== CST7 (Cystatin-F) in Homo sapiens ==

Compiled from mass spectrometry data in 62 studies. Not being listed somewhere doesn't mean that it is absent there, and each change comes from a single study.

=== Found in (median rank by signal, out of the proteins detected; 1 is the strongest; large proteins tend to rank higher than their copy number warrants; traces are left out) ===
- skin-derived mast cells: rank 470 of 4100 (1 study)
- low-density neutrophils: rank 430 of 3200 (1 study)
- OCI cells: rank 430 of 2900 (1 study)
- CD8+ CAR-T cells: rank 700 of 6400 (1 study)
- uterine fluid: rank 620 of 2400 (1 study)
- DLD-1 cells: rank 1300 of 6600 (3 studies, 1100 to 4200)
- CD4+ CAR-T cells: rank 1200 of 5100 (1 study)
- T cells: rank 1500 of 4900 (2 studies, 1000 to 2000)
- vertebra: rank 1700 of 5700 (1 study)
- skin mast cells: rank 1200 of 2900 (1 study)
- U937 cells: rank 1600 of 4900 (5 studies, 1200 to 4300)
- adipose tissue mast cells: rank 1300 of 3000 (1 study)
- blood serum: rank 880 of 1300 (1 study)
- pelvis: rank 1900 of 5400 (1 study)
- CD8+ T cell clones: rank 1500 of 2800 (1 study)
- skull: rank 2000 of 4200 (2 studies, 1900 to 2000)
- SW620 cells: rank 2600 of 6800 (3 studies, 2400 to 2600)
- Mono-Mac-6 cells: rank 2500 of 6000 (1 study)
- CD4+CCR6- T cells: rank 2300 of 5000 (1 study)
- peripheral blood AML blasts: rank 2400 of 5500 (1 study)
- PLB-985 cells: rank 2500 of 5900 (1 study)
- EOL-1 cells: rank 2500 of 5900 (1 study)
- MV4-11 cells: rank 3100 of 8100 (2 studies, 2700 to 3500)
- SW480 cells: rank 3000 of 7400 (6 studies, 1400 to 5700)
- leukemic stem/progenitor cells: rank 3100 of 7800 (1 study)
- lymphoma cell lines: rank 3400 of 9100 (1 study)
- MOLM-13 cells: rank 3100 of 7600 (2 studies, 3000 to 3200)
- NB4 cells: rank 2800 of 6000 (1 study)
- HEL cells: rank 2900 of 5500 (1 study)
- peripheral blood mononuclear cells: rank 3000 of 5900 (1 study)
- ME-1 cells: rank 3000 of 5800 (1 study)
- blood neutrophils: rank 2600 of 4300 (5 studies, 1200 to 3100)
- bone marrow plasma cells: rank 3100 of 5900 (1 study)
- Jurkat cells: rank 3400 of 6800 (3 studies, 2800 to 4200)
- HL-60 cells: rank 3100 of 5500 (2 studies, 2900 to 3400)
- pelvis bone marrow: rank 3100 of 5500 (1 study)
- peripheral blood leukemia cells: rank 3200 of 5600 (3 studies, 3200 to 3400)
- MM1 cells: rank 3300 of 5900 (1 study)
- MM6 cells: rank 3400 of 5900 (1 study)
- mobilized peripheral blood CD34+ cells: rank 4100 of 8300 (1 study)
- U1 cells (Homo sapiens with Human immunodeficiency virus 1): rank 3700 of 6400 (1 study)
- AML blasts: rank 3400 of 5000 (1 study)
- SK-MEL-28 cells: rank 5100 of 11000 (1 study)
- vertebra bone marrow: rank 3700 of 5400 (1 study)
- AML cells: rank 4200 of 6600 (1 study)

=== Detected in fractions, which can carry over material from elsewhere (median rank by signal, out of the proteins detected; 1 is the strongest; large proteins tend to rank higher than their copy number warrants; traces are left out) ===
- SW480 cells, culture medium: rank 72 of 3700 (2 studies, 64 to 80)
- U937 cells, culture medium: rank 350 of 2100 (1 study)

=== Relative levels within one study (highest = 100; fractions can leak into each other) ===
- haematopoietic and lymphoid cancer cell lines 100, large intestine cancer cell lines 31, stomach cancer cell lines 23, thyroid cancer cells 14, down to prostate cancer cell lines 4
- U-937 cells 100, Mono-Mac-6 cells 39, EOL-1 cells 37, PLB-985 cells 36, down to OCI-AML2 cells 3
- RPMI-7951 cells 100, G-361 cells 33, SK-MEL-1 cells 11, A375 cells 4, down to SH-4 cells 2
- TALL-104 cells 100, COG-LL-402h cells 74, Kasumi-10 cells 47, TMD5 cells 44, down to REH cells 4
- MOLM-16 cells 100

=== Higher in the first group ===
- 24 h after induction vs uninduced, both DMSO vehicle, in chromatin fraction of human BLaER1 cells: 7.2x (n=3)
- ARDS vs healthy control, in sorted CD14++CD16- classical blood monocytes of adults: 7.7x (n=4)
- TWS119 (7 µmol/L) vs DMSO, in chronically stimulated human primary CD8+ T cells expanded in culture: 2.2x (n=3)
- 96 h after BCR stimulation vs before stimulation, in primary chronic lymphocytic leukemia B cells from peripheral blood of patients, cultured ex vivo: quantified only in 96 h (n=6)
- microsatellite stable colorectal cancer vs healthy colon, in newly synthesized secreted proteins in culture medium of patient-derived colon organoids: 170x (n=3)
- 14 days on 2D polystyrene vs day 0, in CD34-positive hematopoietic stem cells from mobilized peripheral blood of healthy donors, expanded in vitro: 2.7x (n=4)
- 14 days on 3D PDMS scaffolds vs day 0, in CD34-positive hematopoietic stem cells from mobilized peripheral blood of healthy donors, expanded in vitro: 3.1x (n=4)
- 2 days after wounding vs 1 day after wounding, in full-thickness skin biopsies from leg wounds of healthy older adults: 7x (n=14)
- 7 days after wounding vs 1 day after wounding, in full-thickness skin biopsies from leg wounds of healthy older adults: 5.5x (n=14)
- SW620 vs SW480 cells, in human SW620 colorectal adenocarcinoma cells vs human SW480 colorectal adenocarcinoma cells: 2.4x (n=3)

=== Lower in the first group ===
- venetoclax-azacitidine resistant subline vs parental, in human HL-60 acute myeloid leukemia cells: 4x (n=4)
- stimulation (anti-CD3/CD28, IL-12, IL-18, 18 h) vs IL-2 only, in IL-2 expanded human MAIT cells isolated from blood and cultured: 2x (n=4)
- ELX/TEZ/IVA treatment vs baseline before treatment, in sputum of people with cystic fibrosis: 3.8x (n=23)
- prostratin vs untreated, in human U1 promonocytic cells latently infected with HIV-1: 2.2x (n=3)
- DON vs untreated, in human U1 promonocytic cells latently infected with HIV-1: 1.7x (n=3)
- DON plus prostratin vs untreated, in human U1 promonocytic cells latently infected with HIV-1: 1.7x (n=3)
- TNF plus Smac mimetic plus IDN-6556 (7 h) vs untreated, in culture supernatant of human U937 cells: 15x (n=4)
- IDN-6556 added to TNF plus Smac mimetic (7 h), in culture supernatant of human U937 cells: 14x (n=4)
- prostratin vs untreated, in human U937 promonocytic cells: 1.5x (n=3)
- DON vs untreated, in human U937 promonocytic cells: 1.3x (n=3)
- DON plus prostratin vs untreated, in human U937 promonocytic cells: 1.5x (n=3)

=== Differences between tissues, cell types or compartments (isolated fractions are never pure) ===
- CAF secretome vs colorectal cancer cell secretome, in Homo sapiens culture medium: 8.3x lower (n=9)
- low-density vs normal-density neutrophils, both from G-CSF-treated donors, in Homo sapiens: 2.2x higher (n=6)